Title: Arabidopsis thaliana PLT5 (Polyol transporter 5)

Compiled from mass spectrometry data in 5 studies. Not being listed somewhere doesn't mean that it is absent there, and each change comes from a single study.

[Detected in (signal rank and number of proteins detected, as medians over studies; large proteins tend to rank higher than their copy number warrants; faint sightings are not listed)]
- whole plant [rank 3200 of 4600 (1 study)]

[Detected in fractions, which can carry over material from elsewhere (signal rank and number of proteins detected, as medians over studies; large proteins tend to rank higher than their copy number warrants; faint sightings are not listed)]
- root, plasma membrane [rank 1400 of 4800 (1 study)]

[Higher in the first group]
- nitrogen starvation vs control with nitrogen, in Arabidopsis thaliana Col-0 plants: quantified only in nitrogen starvation (n=4)
- nitrogen starvation vs control with nitrogen, in atg5 knockout, in Arabidopsis thaliana plants: quantified only in atg5 N starvation (n=4)
- nitrogen starvation vs control with nitrogen, in atg7 knockout, in Arabidopsis thaliana plants: quantified only in atg7 N starvation (n=4)

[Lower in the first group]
- Cvi-0 vs Col-0, imbibed seeds, polysomal fraction, in seeds of Arabidopsis thaliana accession Cvi-0 vs seeds of Arabidopsis thaliana accession Col-0: 3.4x (n=3)
- cycloheximide (24 h) vs no cycloheximide (24 h), wild type, in 15-day-old Arabidopsis thaliana Col-0 seedlings grown on MS agar with 1% sucrose: quantified only in WT 24 h (n=5)
- carbon starvation vs control with carbon, in Arabidopsis thaliana Col-0 plants: 6.8x (n=4)